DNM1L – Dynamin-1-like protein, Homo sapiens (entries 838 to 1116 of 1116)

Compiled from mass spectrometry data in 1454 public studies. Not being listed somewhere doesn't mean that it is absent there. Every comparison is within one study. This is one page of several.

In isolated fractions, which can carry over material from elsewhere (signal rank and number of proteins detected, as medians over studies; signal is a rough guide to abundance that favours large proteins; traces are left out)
* fetal cortex cerebroids, insoluble extracellular matrix fraction [#220 of 2500 (1 study)]
* cerebral cortex, synaptoneurosomes [#330 of 5400 (1 study)]
* MDA-MB-231 cells, sheddome supernatant [#220 of 2100 (1 study)]
* hippocampus, extracellular vesicles [#140 of 870 (1 study)]
* platelets, secretome [#220 of 1900 (1 study)]
* MHCC97L cells, extracellular vesicles [#200 of 1500 (1 study)]
* frontal cortex, extracellular matrix [#160 of 900 (1 study)]
* Ewing sarcoma xenograft tumors, plasma membrane (Homo sapiens with Mus musculus) [#230 of 1800 (1 study)]
* substantia nigra pars compacta, neuromelanin granules [#190 of 1200 (1 study)]
* MHCCLM3 cells, extracellular vesicles [#210 of 1500 (1 study)]
* K562 cells, NP-40-soluble fraction [#410 of 5400 (1 study)]
* HEK293 cells, soluble fraction [#370 of 4300 (1 study)]
* HCT116 cells, cytoplasm [#310 of 2700 (1 study)]
* blood plasma, depleted of abundant proteins [#230 of 1400 (3 studies, 120 to 450)]
* spinal cord, synaptoneurosomes [#460 of 5500 (1 study)]
* white matter, extracellular vesicles [#380 of 3500 (1 study)]
* naive pluripotent stem cells, chromatin [#480 of 5600 (1 study)]
* NB-EBC1 cells, plasma membrane [#460 of 5000 (1 study)]
* cerebral cortex, insoluble fraction [#230 of 1200 (1 study)]
* fetal cortex cerebroids, soluble ECM fraction [#370 of 2800 (1 study)]
* HEK293 cells, cytosol [#350 of 2200 (2 studies, 190 to 500)]
* HEK293T cells, gel filtration complex fractions [#290 of 1500 (1 study)]
* JEG-3 cells, extracellular vesicles [#310 of 1600 (1 study)]
* engineered vascular tissue, soluble extract [#720 of 8100 (1 study)]
* JEG-3 cells, extracellular vesicles (Homo sapiens with Zika virus) [#340 of 1600 (1 study)]
* platelets, extracellular vesicles [#240 of 810 (1 study)]
* NCI-H358 cells in decellularized lung scaffold, extracellular matrix extract (Homo sapiens with Rattus norvegicus) [#470 of 3000 (1 study)]
* brain, total lysate [#280 of 1100 (1 study)]
* blood plasma, extracellular vesicles [#430 of 2500 (3 studies, 310 to 520)]
* HT-1197 cells, amyloid fraction [#340 of 1500 (1 study)]
* cerebral cortex, microvessels [#700 of 6100 (1 study)]
* fibroblasts, organelles (Homo sapiens with Murine respirovirus) [#740 of 6700 (1 study)]
* MIA PaCa-2 cells, soluble fraction [#410 of 2000 (1 study)]
* PANC-1 cells, culture medium [#490 of 2800 (1 study)]
* keratinocytes, integrin adhesion complexes [#360 of 1500 (1 study)]
* prefrontal cortex, large extracellular vesicles [#300 of 1100 (1 study)]
* breast adipose tissue, extracellular vesicles [#450 of 2300 (1 study)]
* frontal cortex, aggregate-depleted supernatant [#380 of 1500 (1 study)]
* fibroblasts, organelles [#790 of 6700 (1 study)]
* HEK293T cells, extracellular vesicles [#560 of 3400 (2 studies, 47 to 1100)]
* engineered vascular tissue, ECM-enriched extract (guanidine) [#880 of 7800 (1 study)]
* Expi293F cells, extracellular vesicles [#530 of 2900 (1 study)]
* K562 cells, lysosomal insoluble fraction [#600 of 3600 (1 study)]
* HIPEC cells, extracellular vesicles (Homo sapiens with Human betaherpesvirus 5) [#480 of 2300 (1 study)]
* THP-1 macrophages, lipid droplets [#400 of 1600 (1 study)]
* angular gyrus, sarkosyl-insoluble fraction [#900 of 7500 (1 study)]
* SHEP21N cells, membranes [#600 of 3200 (1 study)]
* brain, sarkosyl-insoluble fraction [#550 of 2500 (1 study)]
* brain microvascular endothelial cells, extracellular vesicles [#600 of 2900 (1 study)]
* HIPEC cells, extracellular vesicles [#550 of 2200 (1 study)]
* MIA PaCa-2 cells, membranes [#550 of 2300 (1 study)]
* pancreatic cancer cell lines, culture medium [#740 of 4100 (1 study)]
* vascular smooth muscle cells, extracellular vesicles [#720 of 3900 (1 study)]
* SK-N-BE(2)-C cells, plasma membrane [#820 of 4900 (1 study)]
* hippocampus, RIPA buffer extract [#760 of 4200 (1 study)]
* foreskin fibroblasts, cytoplasm [#910 of 5900 (1 study)]
* primary NK cells, extracellular vesicles [#500 of 1700 (1 study)]
* HEK293T cells, lysosomes [#630 of 2700 (1 study)]
* LNCaP cells, extracellular vesicles [#740 of 3800 (1 study)]
* T128 cells, cell surface [#640 of 2800 (1 study)]
* MIHA cells, extracellular vesicles [#520 of 1800 (1 study)]
* fetal cortex cerebroids, cellular CHAPS-soluble fraction [#640 of 2700 (1 study)]
* LAPC-4 cells, extracellular vesicles [#930 of 5600 (1 study)]
* NBL-S cells, plasma membrane [#880 of 4800 (1 study)]
* Jurkat cells, extracellular vesicles [#760 of 3600 (1 study)]
* rhabdomyosarcoma cells, membranes [#850 of 4500 (1 study)]
* MEG-01 cells, secretome [#630 of 2300 (1 study)]
* KG-1a cells, SMA-resistant membranes [#680 of 2700 (1 study)]
* MIA PaCa-2 cells, culture medium [#680 of 2600 (2 studies)]
* BEAS-2B cells, cytoplasm [#830 of 3800 (1 study)]
* MOLM-14 cells, extracellular vesicles [#720 of 2800 (1 study)]
* neuroblastoma xenograft, plasma membrane [#910 of 4400 (1 study)]
* HBEC34-KT cells, culture medium [#990 of 5000 (1 study)]
* IMR-90 cells, soluble fraction [#1200 of 7100 (1 study)]
* MDA-MB-231 cells, nucleus [#950 of 4600 (1 study)]
* brain white matter, myelin [#950 of 4600 (1 study)]
* lung cancer cell lines, culture medium [#920 of 4100 (1 study)]
* HEK293T cells, REEP5-positive ER membrane vesicles [#870 of 3700 (1 study)]
* BLaER1 cells, chromatin [#1000 of 4800 (1 study)]
* cancer-associated fibroblasts, culture medium [#950 of 4100 (1 study)]
* HEK293T cells, microsomes [#1200 of 6400 (1 study)]
* KE-37 cells, centrosomes [#850 of 3000 (1 study)]
* colorectal cancer cell lines, culture medium [#1000 of 4100 (1 study)]
* NGP cells, plasma membrane [#1200 of 5500 (1 study)]
* plasma cells, cell surface [#970 of 3500 (1 study)]
* AMO-1 cells, cell surface [#970 of 3400 (1 study)]
* hippocampus, lysis buffer extract [#1100 of 4300 (1 study)]
* HEK293 cells, mitochondria [#1400 of 6900 (3 studies, 860 to 1600)]
* kidney organoids, cellular fraction [#1100 of 4100 (1 study)]
* MDA-MB-231 cells, cytosol [#1100 of 4200 (1 study)]
* retina, RIPA buffer extract [#1200 of 4600 (1 study)]
* U2OS cells, mitochondria-enriched membranes [#1100 of 3900 (1 study)]
* RPE1 cells, chromatin [#1300 of 4600 (1 study)]
* fibroblasts, nucleus [#1500 of 6600 (1 study)]
* metastatic melanoma tissue, extracellular vesicles [#1500 of 6000 (1 study)]
* fibroblasts, nucleus (Homo sapiens with Murine respirovirus) [#1600 of 6600 (1 study)]
* LS1034 cells, culture medium [#1500 of 5700 (1 study)]
* NLF cells, plasma membrane [#1300 of 4300 (1 study)]
* iPSC-derived cardiac fibroblast matrix, decellularized extracellular matrix [#1600 of 5700 (1 study)]
* glioblastoma cells, mitochondria-associated membranes [#2200 of 7500 (1 study)]

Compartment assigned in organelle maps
* cytosol [U2OS cells, NCI-H727 cells, HEK293 cells, SGBS preadipocytes, A549 cells]

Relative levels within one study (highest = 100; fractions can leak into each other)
* pleura cancer cell lines 100, kidney cancer cell lines 77, thyroid cancer cells 77, large intestine cancer cell lines 66, down to prostate cancer cell lines 43
* liver sinusoidal endothelial cells 100, hepatic stellate cells 68, Kupffer cells 45, hepatocytes 20
* RKO cells 100, HT-29 cells 51, induced pluripotent stem cells 50
* ACHN cells 100, ECRF24 cells 99, Caki-1 cells 93, Caki-2 cells 90, down to A-498 cells 49
* PL-21 cells 100, SIG-M5 cells 99, HEL92.1.7 cells 84, ME-1 cells 81, down to SKM-1 cells 38
* A375 cells 100, SH-4 cells 67, G-361 cells 62, SK-MEL-3 cells 54, down to RPMI-7951 cells 33
* COR-L24 cells 100, KYSE-270 cells 30, SU.86.86 cells 29, TT cells 28
* 2102Ep cells 100, embryonic stem cells 26, foreskin fibroblasts 25
* fractions of trophectoderm stem cells: whole 100, extracellular vesicles 34
* SK-N-AS cells 100, CAL-33 cells 97, HEK293T cells 56, Jurkat cells 43
* NCI-H1975 cells 100, SK-MEL-2 cells 90, BLM cells 85, SK-MEL-147 cells 82, down to Jurkat cells 38
* MIA PaCa-2 cells 100, PANC-1 cells 68, AsPC-1 cells 55, Panc 10.05 cells 52, down to HPAC cells 44
* NCI-H23 cells culture medium 100, NCI-H1437 cells culture medium 38, NCI-H1975 cells culture medium 36
* PANC-1 cells 100, PANC-1 and stellate cell co-culture 61, pancreatic stellate cells 15
* SK-OV-3 cells 100, KURAMOCHI cells 56, NIH:OVCAR-3 cells 52, OVSAHO cells 43, down to CaOV3 cells 25
* gastric tumor tissue 100, gastric tumor stroma 65, gastric tumor tissue immune cells 43
* fractions of neural stem cells: cytosol 100, whole 90, nucleus 44

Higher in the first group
* shRPL3 with RPL3L expression vs parental RPL3-expressing cells, both with doxycycline for 8 days — human AC16 cardiomyocyte cell line cells — 1.6× (n=3)
* EBV infection (4 days) vs uninfected — primary B cells isolated from human peripheral blood and cultured — 1.4× (n=3)
* EBV infection (7 days) vs uninfected — primary B cells isolated from human peripheral blood and cultured — 1.5× (n=3)
* EBV infection (14 days) vs uninfected — primary B cells isolated from human peripheral blood and cultured — 1.4× (n=3)
* EBV infection (28 days) vs uninfected — primary B cells isolated from human peripheral blood and cultured — 1.4× (n=3)
* bone marrow (immature) reticulocytes vs circulating reticulocytes — human bone marrow reticulocytes vs human circulating reticulocytes isolated from peripheral blood — 3.4× (n=4)
* SARS-CoV-2 infection (24 h) vs mock — human Calu-3 cells — 1.5× (n=3)
* day 70 vs day 0 of differentiation — human cerebral organoids derived from stem cells — 1.5× (n=4)
* day 120 vs day 0 of differentiation — human cerebral organoids derived from stem cells — 1.6× (n=4)
* neurons vs neural progenitor cells — cortical neurons differentiated from human induced pluripotent stem cells vs neural progenitor cells differentiated from human induced pluripotent stem cells — 1.8× (n=6)
* cortical organoids (IDMA medium) vs undifferentiated iPSCs — 10-week cortical organoids differentiated from human induced pluripotent stem cells vs human induced pluripotent stem cells (UCLiOO017-A-1 line) — 2.2× (n=3)
* cortical organoids (BrainPhys medium) vs undifferentiated iPSCs — 10-week cortical organoids differentiated from human induced pluripotent stem cells vs human induced pluripotent stem cells (UCLiOO017-A-1 line) — 2.1× (n=3)
* leader vs follower subpopulation — conditioned medium of human H1299 leader subpopulation cells vs conditioned medium of human H1299 follower subpopulation cells — 1.7× (n=4)
* IFNα2a vs untreated, in USP18 knockout — human HAP1 cells — 1.5× (n=3)
* MG132 vs DMSO in cysteine-free medium — human HEK293T cells — 2× (n=4)
* LYSET knockout vs wild type — lysosomes purified from human HEK293T cells — 4.9× (n=3)
* 9 days of differentiation vs undifferentiated iPSCs — human iPSC-derived NGN2-induced glial-free excitatory neurons (igNeurons) differentiated from iPSCs — 2.5× (n=3)
* day 40 neurons vs undifferentiated iPSCs — human iPSC-derived NGN2-induced glial-free excitatory neurons (igNeurons) differentiated from iPSCs — 4× (n=3)
* day 7 of neuronal induction vs undifferentiated iPSCs — human iPSC-derived cells carrying doxycycline-inducible NGN2, cultured feeder-free — 2.3× (n=3)
* day 14 of neuronal induction vs undifferentiated iPSCs — human iPSC-derived cells carrying doxycycline-inducible NGN2, cultured feeder-free — 2.2× (n=3)
* day 17 of differentiation vs day 0 — human induced pluripotent stem cells differentiated into keratinocytes in culture — 1.6× (n=5)
* day 10 of neuronal differentiation vs undifferentiated iPSCs — human KOLF2.1J iPSCs differentiated into neurons in culture — 2.4× (n=5)
* day 14 of neuronal differentiation vs undifferentiated iPSCs — human KOLF2.1J iPSCs differentiated into neurons in culture — 2.7× (n=5)
* day 21 of neuronal differentiation vs undifferentiated iPSCs — human KOLF2.1J iPSCs differentiated into neurons in culture — 2.8× (n=5)
* day 28 of neuronal differentiation vs undifferentiated iPSCs — human KOLF2.1J iPSCs differentiated into neurons in culture — 2.7× (n=5)
* ATP6V1E1 knockdown vs non-targeting control — lysosomes isolated by Lyso-IP from human K562 CRISPRi cells (total lysosomal extract) — 6× (n=3)
* chromophobe renal cell carcinoma tumour vs adjacent healthy kidney tissue — adjacent non-tumour kidney tissue from patients with chromophobe renal cell carcinoma — 2.5× (n=10)
* 10 nM R1881 vs ethanol vehicle — human LNCaP cells grown in charcoal-stripped serum medium — 2.8× (n=3)
* day 15 of differentiation vs day 0, wild type — human LUHMES cells differentiated towards neurons in culture — 1.5× (n=3)
* lung adenocarcinoma vs matched adjacent normal lung — surgically resected lung tissue from lung adenocarcinoma patients — 6.1× (n=22)
* CL1-5 cell line vs CL1-0 cell line — membrane proteins from human lung adenocarcinoma cell lines — 1.8× (n=3)
* palbociclib (7 days) vs DMSO, serum-free medium for the last 24 h — human MDA-MB-231 breast cancer cells — 1.3× (n=3)
* 100 nM crenolanib vs DMSO control — extracellular vesicles secreted by human MOLM-14 acute myeloid leukemia cells — 1.4× (n=3)
* 10 nM crenolanib plus 50 nM HPI-1 vs DMSO control — extracellular vesicles secreted by human MOLM-14 acute myeloid leukemia cells — 1.4× (n=3)
* acinar cell carcinoma vs normal — formalin-fixed paraffin-embedded pancreas tissue from people — 9× (n=9)
* pancreatoblastoma vs normal — formalin-fixed paraffin-embedded pancreas tissue from people — 7.5× (n=9)
* pancreatic ductal adenocarcinoma vs normal — formalin-fixed paraffin-embedded pancreas tissue from people — 9.1× (n=9)
* signet ring carcinoma cells vs non-cancerous epithelial cells — laser-microdissected cells from formalin-fixed prostate tissue of a patient with signet ring cell carcinoma — 1.9× (n=3)
* enlarged cells vs contact-inhibited cells, both in palbociclib for 6 days — human RPE1 cells arrested in G1 with palbociclib — 1.4× (n=3)
* MZ1-resistant vs parental — human SUM159 breast cancer cells — 1.7× (n=4)
* TNF plus cycloheximide (24 h) vs before treatment — culture supernatant of human THP-1 cells — 1.8× (n=4)
* PMA-differentiated M0 macrophages vs undifferentiated THP-1 monocytes — PMA-differentiated human THP-1 macrophages vs human THP-1 cells — 1.6× (n=3)

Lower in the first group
* PTGES3 CRISPRi knockdown vs control sgRNA — human 22Rv1 prostate cancer cells expressing CRISPRi — 1.7× (n=3)
* Alzheimer's disease vs age-matched controls — angular gyrus of human brain, sarkosyl-insoluble fraction — 1.7× (n=44)
* activated platelet-rich plasma vs platelet-poor plasma — blood plasma fractions of elderly patients after depletion of abundant proteins — 2× (n=32)
* 60 days of differentiation vs undifferentiated stem cells — human neocortex-derived neuroepithelial stem cell cultures — 1.7× (n=3)
* 120 days of differentiation vs undifferentiated stem cells — human neocortex-derived neuroepithelial stem cell cultures — 1.8× (n=2)
* cerebral amyloid angiopathy vs non-demented controls (Braak 0-3) — frontal cortex tissue homogenates from human donors — 2.2× (n=5)
* PNPLA3-I148M vs wild-type PNPLA3 — human Hep3B hepatoma cells with endogenous PNPLA3 (HiBiT-tagged) — 1.3× (n=8)
* day 12 of HC3X differentiation vs day 0 undifferentiated — human induced pluripotent stem cells undergoing hepatogenic differentiation — 1.5× (n=4)
* iPSC 201B7 vs parental dermal fibroblasts — human induced pluripotent stem cells 201B7 vs human dermal fibroblasts HDF1388 in culture — 120× (n=3)
* aneurysm tissue without thrombus vs control aorta — infrarenal abdominal aorta tissue from human adults — 1.7× (n=5)
* day 4 of differentiation vs day 0 iPSCs — human Ff-I01 iPSCs differentiated into hepatocyte-like cells in 2D culture — 1.4× (n=2)
* day 7 of differentiation vs day 0 iPSCs — human Ff-I01 iPSCs differentiated into hepatocyte-like cells in 2D culture — 2.3× (n=3)
* day 9 of differentiation vs day 0 iPSCs — human Ff-I01 iPSCs differentiated into hepatocyte-like cells in 2D culture — 1.6× (n=3)
* day 11 of differentiation vs day 0 iPSCs — human Ff-I01 iPSCs differentiated into hepatocyte-like cells in 2D culture — 1.4× (n=3); this study has 3 more such comparisons
* differentiation day 3 (72 h) vs proliferating myoblasts (day -1) — immortalized human KM155C25 skeletal muscle satellite cells — 1.3× (n=3)
* differentiation day 4 (96 h) vs proliferating myoblasts (day -1) — immortalized human KM155C25 skeletal muscle satellite cells — 1.4× (n=3)
* long-term estrogen-deprived (LTED) vs parental, both serum-starved and unstimulated — human MCF7 breast cancer cells — 1.6× (n=3)
* long-term estrogen-deprived (LTED) cells in their own estrogen-free medium vs parental cells in normal medium — human MCF7 breast cancer cells — 1.5× (n=3)
* long-term estrogen deprivation vs parental regular medium — human MCF7 breast cancer cells — 1.5× (n=3)
* 500 nM brequinar (7 days) vs DMSO — human PaTu-8902 pancreatic cancer cells — 1.8× (n=3)
* 5 uM brequinar (7 days) vs DMSO — human PaTu-8902 pancreatic cancer cells — 1.4× (n=3)
* PC3 prostate cancer cells vs benign RWPE-1 cells, both in MEM — human PC3 prostate cancer cells vs human RWPE-1 benign prostate epithelial cells — 1.8× (n=3)
* FB23-2 (8 µM, 24 h) vs DMSO — patient-derived SU-DIPGXIII diffuse midline glioma cells — 1.7× (n=3)
* oxaliplatin vs untreated, both with OGT knockdown — human SW620 colorectal cancer cells — 2.1× (n=3)
* stage T2-T3 grade 3 vs stage Ta grade 1 tumours — urothelial bladder cancer tissue from patients — 1.7× (n=6)

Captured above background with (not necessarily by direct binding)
* mycBirA*-Rab11a vs mycBirA* alone — streptavidin pull-downs from human A2780 ovarian cancer cells expressing mycBirA* — 2.1× (n=4)
* mycBirA*-Rab25 vs mycBirA* alone — streptavidin pull-downs from human A2780 ovarian cancer cells expressing mycBirA* — 2.6× (n=4)
* TurboID-KCNK3 pull-down vs YFP or empty-vector control — streptavidin pull-downs of biotinylated proteins from human cells expressing TurboID constructs — 2.8× (n=4)
* BirA*-GR pull-down vs BirA* alone, both vehicle-treated — BioID streptavidin pull-downs of BirA*-GR from human Flp-In T-REx 293 cells vs streptavidin pull-downs of BirA* control from human Flp-In T-REx 293 cells — 7.2× (n=2)
* TurboID-SCAPER pull-down vs untagged cells, both with combretastatin A4 — streptavidin pull-downs of biotinylated proteins from human Flp-In T-REx HEK293 cells — 7× (n=2)
* APEX2-ULK1 vs APEX2 alone, both with non-targeting siRNA — APEX2 proximity-labelling streptavidin pull-downs from human HEK293 Flp-In T-REx cells — 3.6× (n=3)
* Drp1 nanotrap D63 pull-down vs GFP-Trap control — anti-Drp1 nanotrap and GFP-Trap pull-downs from soluble lysates of human HEK293 cells — quantified only in D63 nanotrap (n=3)
* Drp1 nanotrap D7 pull-down vs GFP-Trap control — anti-Drp1 nanotrap and GFP-Trap pull-downs from soluble lysates of human HEK293 cells — quantified only in D7 nanotrap (n=3)
* HA-miniTurboID-DPP9 S730A pull-down vs cells without bait, both with thapsigargin — streptavidin pull-downs of biotinylated proteins from human HEK293 DPP9 knockout Flp-In T-REx cells — 6.2× (n=2)
* ZDHHC7(L57G) vs wild-type ZDHHC7, both labelled with 20-Bz probe — probe-labelled, click-enriched proteins from human HEK293T cells overexpressing ZDHHC7 — quantified only in L57G mutant (n=4)
* ARL6IP1-FAM134B heterodimer (V1-ARL6IP1/V2-FAM134B) pull-down vs Venus control — GFP-Trap pull-downs from human HEK293T cells transiently expressing split-Venus constructs — 2.4× (n=3)
* TOMM22-FLAG pull-down vs empty vector pull-down — anti-FLAG pull-downs from mitochondria of human HEK293T cells — 7× (n=4)
* SunTag-tagged PFN1 C71G vs untagged PFN1 C71G — streptavidin pull-downs from methanol-fixed human HEK293T cells expressing profilin 1 variants, labelled in trans with antibody-APEX2 — 3.1× (n=3)
* SunTag-tagged PFN1 M114T vs untagged PFN1 M114T — streptavidin pull-downs from methanol-fixed human HEK293T cells expressing profilin 1 variants, labelled in trans with antibody-APEX2 — 3.2× (n=3)
* EV RNA-tagged pull-down vs control, 3 h co-incubation — RNA-binding protein pull-downs from human Jurkat T cells co-incubated with EVs from RBE cells — 5.4× (n=3)
* EV RNA-tagged pull-down vs control, 5 h co-incubation — RNA-binding protein pull-downs from human Jurkat T cells co-incubated with EVs from RBE cells — 5.7× (n=3)
* Flag-UBL3 pull-down vs Flag empty vector — anti-FLAG pull-downs from human MDA-MB-231 cells — 28× (n=3)
* BirA-KINDLIN3 vs wild type, both with biotin — streptavidin pull-downs from human NB4 promyelocytic leukemia cells differentiated with ATRA for 7 days — 3.2× (n=3)
* BirA*-KRasG12V pull-down vs BirA* alone, cells on plastic dishes — streptavidin pull-downs from a human pancreatic cell line (KP4, Suit-2 or h6c7) expressing BirA* constructs — 2× (n=3)
* APEX2-CCNF biotinylation with biotin-phenol vs without biotin-phenol — streptavidin pull-downs from human SH-SY5Y cells stably expressing myc-APEX2-CCNF — 2.7× (n=3)
* NS2B BioID vs negative control — BioID proximity-labelled proteins from human T-REx HEK293 cells — 3× (n=4)
* APEX2-ULK1 wild type vs APEX2 alone, both tethered to mitochondria — APEX2 proximity-labelling streptavidin pull-downs from human U2OS Flp-In T-REx cells expressing mitochondria-anchored FRB-FIS1 — 3.6× (n=3)
* surface-biotinylated capture vs control capture, hypoxia — streptavidin pull-downs from human U87MG glioma cells — quantified only in Surface hypoxia (n=3)

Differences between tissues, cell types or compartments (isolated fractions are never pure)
* embryonal carcinoma cells vs foreskin fibroblasts — Homo sapiens — 4.2× higher (n=3)
* primary adipocytes vs stromal vascular fraction — Homo sapiens — 1.5× higher (n=7)
* density fraction 4 (endo-lysosomal-enriched EVs) vs fraction 1 (plasma membrane-enriched EVs) — extracellular vesicles isolated by density gradient from postmortem brain tissue of individuals with Alzheimer's disease — 1.8× higher (n=8)
* P1 subpopulation vs unfractionated bulk sEVs — Homo sapiens cardiac progenitor cells extracellular vesicles — 2.1× lower (n=4)
* P3 subpopulation vs unfractionated bulk sEVs — Homo sapiens cardiac progenitor cells extracellular vesicles — 2× higher (n=4)
* P1 vs P2 subpopulation — small extracellular vesicles from human cardiac progenitor cell cultures, SEC-separated — 2.6× lower (n=4)
* nucleus vs cytosol, resting cells — Homo sapiens CD4+ T cells — 10× lower (n=3)
* membrane/organelle fraction vs cytosol, resting cells — Homo sapiens CD4+ T cells — 4.1× lower (n=3)
* isolated cerebral vessels vs bulk cortical tissue — cortical brain tissue of healthy adult humans — 4.6× lower (n=4)
* nucleus vs cytoplasm in mock-infected cells — Homo sapiens cultured cells — 14× lower (n=4)
* fibroblasts vs embryonic stem cells — Homo sapiens — 1.8× lower (n=3)
* fibroblastic foci vs IPF alveoli — laser-capture microdissected formalin-fixed lung tissue from humans — 2.8× lower (n=12)
* fibroblasts vs iPSCs — Homo sapiens — 1.4× higher (n=3)
* nuclear vs cytoplasmic fraction, mock-infected — Homo sapiens foreskin fibroblasts — 6.4× lower (n=3)
* tumor cell regions vs cancer-associated fibroblast regions — Homo sapiens — 1.5× higher (n=3)
* nuclear fraction vs cytoplasmic fraction — Homo sapiens HEK293F cells — 1.6× higher (n=4)
* microsomes vs cell lysate — human HEK293T cells expressing cleavable epitope-tagged REEP5 — 1.5× lower (n=3)
* hepatic stellate cells vs hepatocytes — Homo sapiens — 3.5× higher (n=3)
* HUVECs vs iPSCs — Homo sapiens — 2.4× higher (n=3)
* KURAMOCHI vs CAOV3 cells — Homo sapiens — 2.2× higher (n=6)
* liver sinusoidal endothelial cells vs hepatocytes — Homo sapiens — 5× higher (n=3)
* blood vessels vs alveoli — laser-microdissected formalin-fixed paraffin-embedded lung sections from people with idiopathic pulmonary fibrosis — 2.9× higher (n=3)
* MCF-7 vs HEK293 cells — Homo sapiens — 1.9× lower (n=3)
* MoVes vs small EVs — extracellular vesicles from human MDA-MB-231 breast cancer cells — 1.7× lower (n=3)
* nucleus vs whole cell input — human neural stem cells — 1.9× lower (n=4)
* nucleus vs cytosol — human neural stem cells — 2.2× lower (n=4)
* hSYN1::dTomato+ neurons vs SOX2::EGFP+ progenitors at day 60 — Homo sapiens — 1.4× higher (n=3)
* hSYN1::dTomato+ neurons vs SOX2::EGFP+ progenitors at day 90 — Homo sapiens — 1.4× higher (n=3)
* hSYN1::dTomato+ neurons vs SOX2::EGFP+ progenitors at day 120 — Homo sapiens — 1.4× higher (n=3)
* islets vs exocrine tissue, non-pregnant — Homo sapiens — 2.2× higher (n=6)
* PC3 vs 22RV1 cells, both vehicle controls in full medium — Homo sapiens — 1.6× lower (n=2)
* RKO cells vs iPSCs — Homo sapiens — 2× higher (n=3)
* SCC-25 cells vs HSC-6 cells — Homo sapiens — 1.9× lower (n=3)
* small extracellular vesicles vs cell lysate — human SW480 colorectal cancer cells — quantified only in SW480 lysate (n=3)
* extracellular vesicles vs whole cell lysate — Homo sapiens trophectoderm stem cells — 2.7× lower (n=6)
* white matter vs cortex in control brain — laser-microdissected formalin-fixed post-mortem human brain tissue — 2.1× lower (n=3)

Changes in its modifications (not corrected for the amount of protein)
* K597 ubiquitylation (diGly remnant) (O00429): GCN2 knockout vs AAVS1 control, both treated with azacytidine (4 h) — human HAP1 cells — 3.2× lower (n=3)
* S529 phosphorylation (O00429): hypoxia and glucose deprivation vs normoxia and glucose-replete — human 5637 bladder cancer cells — 3.2× higher (n=3)
* S529 phosphorylation (O00429): 10% serum (10 min) vs untreated — human DLD-1 cells — 1.8× lower (n=4)
* S529 phosphorylation (O00429): 10% serum (10 min) vs untreated — human HaCaT cells — 2.5× higher (n=4)
* S529 phosphorylation (O00429): activation for 6 h vs unstimulated — human Jurkat T cells — 1.5× lower (n=3)
* S529 phosphorylation (O00429): activation for 18 h vs unstimulated — human Jurkat T cells — 3.1× lower (n=3)
* S529 phosphorylation (O00429): 10% serum (10 min) vs untreated — human ML-1 cells — 1.6× higher (n=4)
* S529 phosphorylation (O00429): vvDD-IL2 vaccinia virus infection vs mock — human PANC-1 pancreatic carcinoma cells — 1.5× higher (n=4)
* S529 phosphorylation (O00429): okadaic acid vs untreated — human retinal pigment epithelial cells — 2.4× higher (n=3)
* S529 phosphorylation (O00429): SCF (8 min) vs untreated — human skin-derived mast cells cultured from skin — 2.7× higher (n=3)
* S548 phosphorylation (O00429): 10% serum (10 min) vs untreated — human cardiac myocytes (HCM) in culture — 4.4× higher (n=4)
* S616 phosphorylation (O00429): hypoxia and glucose deprivation vs normoxia and glucose-replete — human 5637 bladder cancer cells — 1.6× lower (n=3)
* S616 phosphorylation (O00429): CRP-XL (10 µg/ml, 5 min) vs resting — washed blood platelets from healthy adult volunteers — 1.6× higher (n=5)
* S616 phosphorylation (O00429): orthochromatic stage vs polychromatophilic stage — FACS-sorted erythroid cells from in vitro differentiation of human CD34+ hematopoietic stem and progenitor cells — 2.5× lower (n=4)
* S616 phosphorylation (O00429): MRTX1257 (24 h) vs DMSO — human NCI-H358 lung cancer cells — 1.5× lower (n=4)
* S616 phosphorylation (O00429): advanced heart failure vs non-failing control — left ventricle myocardium of adult humans — 1.9× higher (n=8)
* S616 phosphorylation (O00429): monkeypox virus infection (24 h) vs mock — human foreskin fibroblast HFF-1 cells — 1.8× higher (n=5)
* S616 phosphorylation (O00429): activation for 15 min vs unstimulated — human Jurkat T cells — 2.5× higher (n=3)
* S616 phosphorylation (O00429): activation for 6 h vs unstimulated — human Jurkat T cells — 2.6× higher (n=3)
* S616 phosphorylation (O00429): activation for 18 h vs unstimulated — human Jurkat T cells — 3.2× higher (n=3)
* S616 phosphorylation (O00429): MRTX1257 (24 h) vs DMSO — human MIA PaCa-2 pancreatic cancer cells — 1.8× lower (n=4)
* S616 phosphorylation (O00429): z-VAD-FMK added to carfilzomib vs carfilzomib alone — human MM.1S multiple myeloma cells — 1.6× higher (n=3)
* S616 phosphorylation (O00429): USP7 inhibitor (2 h) vs untreated — human retinal pigment epithelial cells — 1.4× higher (n=3)
* S616 phosphorylation (O00429): USP7 inhibitor (4 h) vs untreated — human retinal pigment epithelial cells — 1.5× higher (n=2)
* S616 phosphorylation (O00429): DYRK1A(WT)-SFB overexpression vs parental — human RPE-1 retinal pigment epithelial cells — 1.8× lower (n=4)
* S616 phosphorylation (O00429): kinase-dead DYRK1A(K188R)-SFB vs wild-type DYRK1A-SFB overexpression — human RPE-1 retinal pigment epithelial cells — 2.1× higher (n=4)
* S616 phosphorylation (O00429): 2 µM rosiglitazone vs solvent control — differentiated human SGBS adipocytes at day 12 — 7.8× higher (n=4)
* S616 phosphorylation (O00429): differentiated adipocytes (solvent) vs preadipocytes — differentiated human SGBS adipocytes at day 12 vs human SGBS preadipocytes — 28× lower (n=4)
* S616 phosphorylation (O00429): SCF (8 min) vs untreated — human skin-derived mast cells cultured from skin — 1.9× higher (n=3)
* S616 phosphorylation (O00429): SCF (30 min) vs untreated — human skin-derived mast cells cultured from skin — 3.2× higher (n=3)
* S616 phosphorylation (O00429): SCF (8 min) vs untreated — human skin-derived mast cells cultured from foreskin tissue — 1.9× higher (n=3)
* S616 phosphorylation (O00429): SCF (30 min) vs untreated — human skin-derived mast cells cultured from foreskin tissue — 3.2× higher (n=3)
* S616 phosphorylation (O00429): MRTX1257 (24 h) vs DMSO — human SW837 colorectal cancer cells — 1.4× lower (n=4)
* S616 phosphorylation (O00429): lipid-tethered Siglec-9 glycopolypeptide vs vehicle, both with LPS for 5 min — CMAS knockout THP-1 macrophages stimulated with LPS — 1.4× higher (n=3)
* S616 phosphorylation (O00429): 10 µM ALGERNON (72 h) vs untreated — human U251 glioblastoma cells — 1.6× higher (n=4)